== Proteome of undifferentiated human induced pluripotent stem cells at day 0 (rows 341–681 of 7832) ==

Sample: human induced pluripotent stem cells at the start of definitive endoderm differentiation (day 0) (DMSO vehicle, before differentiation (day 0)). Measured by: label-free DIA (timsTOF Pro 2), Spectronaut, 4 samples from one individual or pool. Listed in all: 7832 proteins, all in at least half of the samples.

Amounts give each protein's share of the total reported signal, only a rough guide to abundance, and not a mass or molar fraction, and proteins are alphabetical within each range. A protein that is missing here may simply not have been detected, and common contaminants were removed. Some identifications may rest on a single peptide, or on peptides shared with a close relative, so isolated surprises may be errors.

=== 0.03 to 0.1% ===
gene name	description
AARS1	Alanine--tRNA ligase, cytoplasmic
ACACA	Acetyl-CoA carboxylase 1
ACAT2	Acetyl-CoA acetyltransferase, cytosolic
ACO1	Cytoplasmic aconitate hydratase
ACTN4	Alpha-actinin-4
ACTR3	Actin-related protein 3
ADH5	Alcohol dehydrogenase class-3
ADRM1	Proteasomal ubiquitin receptor ADRM1
ADSL	Adenylosuccinate lyase
AGL	Glycogen debranching enzyme
AHCY	Adenosylhomocysteinase
AKR1A1	Aldo-keto reductase family 1 member A1
ALDOC	Fructose-bisphosphate aldolase C
ANXA2	Annexin A2
ARF1	ADP-ribosylation factor 1
ARF4	ADP-ribosylation factor 4
ASNS	Asparagine synthetase [glutamine-hydrolyzing]
ATP1A1	Sodium/potassium-transporting ATPase subunit alpha-1
ATP5ME	ATP synthase F(0) complex subunit e, mitochondrial
ATP5PD	ATP synthase peripheral stalk subunit d, mitochondrial
ATP5PO	ATP synthase peripheral stalk subunit OSCP, mitochondrial
BCAT2	Branched-chain-amino-acid aminotransferase, mitochondrial
BLMH	Bleomycin hydrolase
CACYBP	Calcyclin-binding protein
CAP1	Adenylyl cyclase-associated protein 1
CAPRIN1	Caprin-1
CBR1	Carbonyl reductase [NADPH] 1
CBX5	Chromobox protein homolog 5
CCAR2	Cell cycle and apoptosis regulator protein 2
CCT5	T-complex protein 1 subunit epsilon
CELF1	CUGBP Elav-like family member 1
COPA	Coatomer subunit alpha
CPSF6	Cleavage and polyadenylation specificity factor subunit 6
CRKL	Crk-like protein
CS	Citrate synthase, mitochondrial
CSTB	Cystatin-B
CTNNA1	Catenin alpha-1
CTSC	Dipeptidyl peptidase 1
DBN1	Drebrin
DDX18	ATP-dependent RNA helicase DDX18
DDX50	ATP-dependent RNA helicase DDX50
DERPC	Decreased expression in renal and prostate cancer protein
DMXL2	DmX-like protein 2
DSTN	Destrin
DYNLRB1	Dynein light chain roadblock-type 1
EDF1	Endothelial differentiation-related factor 1
EFNB1	Ephrin-B1
EIF3C	Eukaryotic translation initiation factor 3 subunit C
EIF3H	Eukaryotic translation initiation factor 3 subunit H
EIF4G2	Eukaryotic translation initiation factor 4 gamma 2
ELAVL1	ELAV-like protein 1
FDFT1	Squalene synthase
FH	Fumarate hydratase, mitochondrial
FKBP3	Peptidyl-prolyl cis-trans isomerase FKBP3
FKBP4	Peptidyl-prolyl cis-trans isomerase FKBP4
FTL	Ferritin light chain
GARS1	Glycine--tRNA ligase
GART	Trifunctional purine biosynthetic protein adenosine-3
GCA	Grancalcin
GNAI2	Guanine nucleotide-binding protein G(i) subunit alpha-2
H3-7	Histone H3-7
HMGA1	High mobility group protein HMG-I/HMG-Y
HMGCS1	Hydroxymethylglutaryl-CoA synthase, cytoplasmic
HNRNPR	Heterogeneous nuclear ribonucleoprotein R
HSD17B4	Peroxisomal multifunctional enzyme type 2
IARS1	Isoleucine--tRNA ligase, cytoplasmic
IMMT	MICOS complex subunit MIC60
IMPDH2	Inosine-5'-monophosphate dehydrogenase 2
IPO4	Importin-4
IPO5	Importin-5
IPO9	Importin-9
ITGAE	Integrin alpha-E
KPNA6	Importin subunit alpha-7
LAMC1	Laminin subunit gamma-1
LAP3	Cytosol aminopeptidase
LARS1	Leucine--tRNA ligase, cytoplasmic
LASP1	LIM and SH3 domain protein 1
LDHB	L-lactate dehydrogenase B chain
LONP1	Lon protease homolog, mitochondrial
LRRC47	Leucine-rich repeat-containing protein 47
LTA4H	Leukotriene A-4 hydrolase
LYPLA1	Acyl-protein thioesterase 1
MAGOHB	Protein mago nashi homolog 2
MAP1B	Microtubule-associated protein 1B
MAPRE1	Microtubule-associated protein RP/EB family member 1
MARCKSL1	MARCKS-related protein
MAT2A	S-adenosylmethionine synthase isoform type-2
MCM2	DNA replication licensing factor MCM2
MCM4	DNA replication licensing factor MCM4
MCM6	DNA replication licensing factor MCM6
MDN1	Midasin
MSH2	DNA mismatch repair protein Msh2
MSH6	DNA mismatch repair protein Msh6
MYH9	Myosin-9
NARS1	Asparagine--tRNA ligase, cytoplasmic
NDUFA8	NADH dehydrogenase [ubiquinone] 1 alpha subcomplex subunit 8
NHERF1	Na(+)/H(+) exchange regulatory cofactor NHE-RF1
NLN	Neurolysin, mitochondrial
NOP9	Nucleolar protein 9
NPC2	NPC intracellular cholesterol transporter 2
NPM3	Nucleoplasmin-3
NSFL1C	NSFL1 cofactor p47
NUDC	Nuclear migration protein nudC
NUDT21	Cleavage and polyadenylation specificity factor subunit 5
NUTF2	Nuclear transport factor 2
OAT	Ornithine aminotransferase, mitochondrial
PA2G4	Proliferation-associated protein 2G4
PABPC4	Polyadenylate-binding protein 4
PARK7	Parkinson disease protein 7
PDHB	Pyruvate dehydrogenase E1 component subunit beta, mitochondrial
PFAS	Phosphoribosylformylglycinamidine synthase
PGRMC1	Membrane-associated progesterone receptor component 1
PLD3	5'-3' exonuclease PLD3
PMPCB	Mitochondrial-processing peptidase subunit beta
POR	NADPH--cytochrome P450 reductase
POU5F1	POU domain, class 5, transcription factor 1
PPM1G	Protein phosphatase 1G
PPP2CA	Serine/threonine-protein phosphatase 2A catalytic subunit alpha isoform
PPP2R1A	Serine/threonine-protein phosphatase 2A 65 kDa regulatory subunit A alpha isoform
PRKCSH	Glucosidase 2 subunit beta
PSMA2	Proteasome subunit alpha type-2
PSMA3	Proteasome subunit alpha type-3
PSMA4	Proteasome subunit alpha type-4
PSMA5	Proteasome subunit alpha type-5
PSMA7	Proteasome subunit alpha type-7
PSMB3	Proteasome subunit beta type-3
PSMC3	26S proteasome regulatory subunit 6A
PSMC5	26S proteasome regulatory subunit 8
PSMD1	26S proteasome non-ATPase regulatory subunit 1
PSMD11	26S proteasome non-ATPase regulatory subunit 11
PSMD2	26S proteasome non-ATPase regulatory subunit 2
PSME3	Proteasome activator complex subunit 3
PTGES3	Prostaglandin E synthase 3
RAC1	Ras-related C3 botulinum toxin substrate 1
RAD18	E3 ubiquitin-protein ligase RAD18
RALY	RNA-binding protein Raly
RANBP1	Ran-specific GTPase-activating protein
RANBP2	E3 SUMO-protein ligase RanBP2
RARS1	Arginine--tRNA ligase, cytoplasmic
RBBP4	Histone-binding protein RBBP4
RBM14	RNA-binding protein 14
RBM39	RNA-binding protein 39
RBPMS	RNA-binding protein with multiple splicing
RBX1	E3 ubiquitin-protein ligase RBX1
RHOA	Transforming protein RhoA
RPA1	Replication protein A 70 kDa DNA-binding subunit
RPL13A	Large ribosomal subunit protein uL13
RPL21	Large ribosomal subunit protein eL21
RPL24	Large ribosomal subunit protein eL24
RPL28	Large ribosomal subunit protein eL28
RPL29	Large ribosomal subunit protein eL29
RPL3	Large ribosomal subunit protein uL3
RPL5	Large ribosomal subunit protein uL18
RPL9	Large ribosomal subunit protein uL6
RPLP2	Large ribosomal subunit protein P2
RPN2	Dolichyl-diphosphooligosaccharide--protein glycosyltransferase subunit 2
RPS11	Small ribosomal subunit protein uS17
RPS14	Small ribosomal subunit protein uS11
RPS19	Small ribosomal subunit protein eS19
RPS26	Small ribosomal subunit protein eS26
RRBP1	Ribosome-binding protein 1
SAFB	Scaffold attachment factor B1
SECISBP2	Selenocysteine insertion sequence-binding protein 2
SEPHS1	Selenide, water dikinase 1
SEPTIN7	Septin-7
SF1	Splicing factor 1
SF3B1	Splicing factor 3B subunit 1
SFXN1	Sideroflexin-1
SHMT2	Serine hydroxymethyltransferase, mitochondrial
SLC11A2	Natural resistance-associated macrophage protein 2
SLC25A13	Electrogenic aspartate/glutamate antiporter SLC25A13, mitochondrial
SLC25A6	ADP/ATP translocase 3
SMARCA4	SWI/SNF-related matrix-associated actin-dependent regulator of chromatin subfamily A member 4
SND1	Staphylococcal nuclease domain-containing protein 1
SNRNP70	U1 small nuclear ribonucleoprotein 70 kDa
SNRPD1	Small nuclear ribonucleoprotein Sm D1
SNRPD2	Small nuclear ribonucleoprotein Sm D2
SPTAN1	Spectrin alpha chain, non-erythrocytic 1
SPTBN1	Spectrin beta chain, non-erythrocytic 1
SRM	Spermidine synthase
SRP9	Signal recognition particle 9 kDa protein
SRRM2	Serine/arginine repetitive matrix protein 2
SRSF3	Serine/arginine-rich splicing factor 3
SSB	Lupus La protein
SSBP1	Single-stranded DNA-binding protein, mitochondrial
STK26	Serine/threonine-protein kinase 26
STMN2	Stathmin-2
SUGT1	Protein SGT1 homolog
SUPT16H	FACT complex subunit SPT16
TBCA	Tubulin-specific chaperone A
TFRC	Transferrin receptor protein 1
TLN1	Talin-1
TOP1	DNA topoisomerase 1
TPM3	Tropomyosin alpha-3 chain
TPR	Nucleoprotein TPR
TRAP1	Heat shock protein 75 kDa, mitochondrial
TTLL12	Tubulin--tyrosine ligase-like protein 12
TUBA1C	Tubulin alpha-1C chain
TUBB2A	Tubulin beta-2A chain
TUBB6	Tubulin beta-6 chain
TUFM	Elongation factor Tu, mitochondrial
UBE2N	Ubiquitin-conjugating enzyme E2 N
UCHL1	Ubiquitin carboxyl-terminal hydrolase isozyme L1
UPF1	Regulator of nonsense transcripts 1
USP11	Ubiquitin carboxyl-terminal hydrolase 11
USP14	Ubiquitin carboxyl-terminal hydrolase 14
USP17L3/USP17L5/USP17L15/…	Ubiquitin carboxyl-terminal hydrolase 17-like protein 3
USP24	Ubiquitin carboxyl-terminal hydrolase 24
VAPB	Vesicle-associated membrane protein-associated protein B/C
VARS1	Valine--tRNA ligase
VAT1L	Synaptic vesicle membrane protein VAT-1 homolog-like
VIM	Vimentin
YWHAH	14-3-3 protein eta
ZYX	Zyxin

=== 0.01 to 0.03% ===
gene	name
ACTBL2	Beta-actin-like protein 2
ADSS2	Adenylosuccinate synthetase isozyme 2
AIMP2	Aminoacyl tRNA synthase complex-interacting multifunctional protein 2
AK4	Adenylate kinase 4, mitochondrial
ALDH18A1	Delta-1-pyrroline-5-carboxylate synthase
AP2B1	AP-2 complex subunit beta
ATP1B3	Sodium/potassium-transporting ATPase subunit beta-3
ATP2A2	Sarcoplasmic/endoplasmic reticulum calcium ATPase 2
ATP2A3	Sarcoplasmic/endoplasmic reticulum calcium ATPase 3
ATP5F1C	ATP synthase F(1) complex subunit gamma, mitochondrial
BAX	Apoptosis regulator BAX
BEND3	BEN domain-containing protein 3
BTF3	Transcription factor BTF3
BUB3	Mitotic checkpoint protein BUB3
C1QBP	Complement component 1 Q subcomponent-binding protein, mitochondrial
CBR3	Carbonyl reductase [NADPH] 3
CBS	Cystathionine beta-synthase
CDK1	Cyclin-dependent kinase 1
CHD4	Chromodomain-helicase-DNA-binding protein 4
CLPB	Mitochondrial disaggregase
CMAS	N-acylneuraminate cytidylyltransferase
CNN3	Calponin-3
CNPY2	Protein canopy homolog 2
CRMP1	Dihydropyrimidinase-related protein 1
CTNND1	Catenin delta-1
CTPS2	CTP synthase 2
CYFIP1	Cytoplasmic FMR1-interacting protein 1
DCTN2	Dynactin subunit 2
DDX49	Probable ATP-dependent RNA helicase DDX49
DEK	Protein DEK
DNAJC8	DnaJ homolog subfamily C member 8
DNMT3A	DNA (cytosine-5)-methyltransferase 3A
DRG1	Developmentally-regulated GTP-binding protein 1
DUT	Deoxyuridine 5'-triphosphate nucleotidohydrolase, mitochondrial
ECPAS	Proteasome adapter and scaffold protein ECM29
EDC4	Enhancer of mRNA-decapping protein 4
EFTUD2	116 kDa U5 small nuclear ribonucleoprotein component
EIF2A	Eukaryotic translation initiation factor 2A
EIF2AK2	Interferon-induced, double-stranded RNA-activated protein kinase
EIF3B	Eukaryotic translation initiation factor 3 subunit B
EIF3D	Eukaryotic translation initiation factor 3 subunit D
EIF3F	Eukaryotic translation initiation factor 3 subunit F
EIF3L	Eukaryotic translation initiation factor 3 subunit L
EIF3M	Eukaryotic translation initiation factor 3 subunit M
EIF4G3	Eukaryotic translation initiation factor 4 gamma 3
ERH	Enhancer of rudimentary homolog
FKBP10	Peptidyl-prolyl cis-trans isomerase FKBP10
FTSJ3	pre-rRNA 2'-O-ribose RNA methyltransferase FTSJ3
GET3	ATPase GET3
GGCT	Gamma-glutamylcyclotransferase
GLOD4	Glyoxalase domain-containing protein 4
GLRX3	Glutaredoxin-3
GMPS	GMP synthase [glutamine-hydrolyzing]
GNPDA1	Glucosamine-6-phosphate deaminase 1
GPX1	Glutathione peroxidase 1
H2AC21	Histone H2A type 2-B
HADHA	Trifunctional enzyme subunit alpha, mitochondrial
HK2	Hexokinase-2
HSPA13	Heat shock 70 kDa protein 13
IFITM1	Interferon-induced transmembrane protein 1
IGF2BP3	Insulin-like growth factor 2 mRNA-binding protein 3
KARS1	Lysine--tRNA ligase
LMNA	Prelamin-A/C
LMNB2	Lamin-B2
MAP4	Microtubule-associated protein 4
MLEC	Malectin
MSN	Moesin
MT1X	Metallothionein-1X
MTREX	Exosome RNA helicase MTR4
MYL6B	Myosin light chain 6B
MYO15A	Unconventional myosin-XV
NAMPT	Nicotinamide phosphoribosyltransferase
NDUFV2	NADH dehydrogenase [ubiquinone] flavoprotein 2, mitochondrial
NOL11	Nucleolar protein 11
NRAS	GTPase NRas
NUP153	Nuclear pore complex protein Nup153
NUP93	Nuclear pore complex protein Nup93
PAFAH1B1	Platelet-activating factor acetylhydrolase IB subunit beta
PCNP	PEST proteolytic signal-containing nuclear protein
PDCD5	Programmed cell death protein 5
PDHA1	Pyruvate dehydrogenase E1 component subunit alpha, somatic form, mitochondrial
PSIP1	PC4 and SFRS1-interacting protein
PSMB5	Proteasome subunit beta type-5
PSMC2	26S proteasome regulatory subunit 7
RAB2A	Ras-related protein Rab-2A
RAB4B	Ras-related protein Rab-4B
RFC5	Replication factor C subunit 5
RPL17	Large ribosomal subunit protein uL22
RPL35	Large ribosomal subunit protein uL29
RPL35A	Large ribosomal subunit protein eL33
RPS21	Small ribosomal subunit protein eS21
RPS25	Small ribosomal subunit protein eS25
RTCB	RNA-splicing ligase RtcB homolog
RTF1	RNA polymerase-associated protein RTF1 homolog
SARS1	Serine--tRNA ligase, cytoplasmic
SEC23A	Protein transport protein Sec23A
SEC61B	Protein transport protein Sec61 subunit beta
SF3B2	Splicing factor 3B subunit 2
SH3GL1	Endophilin-A2
SLC12A4	Solute carrier family 12 member 4
SNAPC1	snRNA-activating protein complex subunit 1
SNRNP200	U5 small nuclear ribonucleoprotein 200 kDa helicase
SNRPA1	U2 small nuclear ribonucleoprotein A'
SRSF1	Serine/arginine-rich splicing factor 1
SRSF9	Serine/arginine-rich splicing factor 9
STRAP	Serine-threonine kinase receptor-associated protein
SUB1	Activated RNA polymerase II transcriptional coactivator p15
SUMO1	Small ubiquitin-related modifier 1
SYT2	Synaptotagmin-2
TAGLN	Transgelin
TBCC	Tubulin-specific chaperone C
TBL3	Transducin beta-like protein 3
TCEA1	Transcription elongation factor A protein 1
TIMM8B	Mitochondrial import inner membrane translocase subunit Tim8 B
TMEM33	Transmembrane protein 33
TNPO1	Transportin-1
TONSL	Tonsoku-like protein
TOP2B	DNA topoisomerase 2-beta
TXNL1	Thioredoxin-like protein 1
UBE2E2	Ubiquitin-conjugating enzyme E2 E2
UGDH	UDP-glucose 6-dehydrogenase
UGGT1	UDP-glucose:glycoprotein glucosyltransferase 1
VANGL1	Vang-like protein 1
VCAN	Versican core protein
VSNL1	Visinin-like protein 1
XRN2	5'-3' exoribonuclease 2
YARS1	Tyrosine--tRNA ligase, cytoplasmic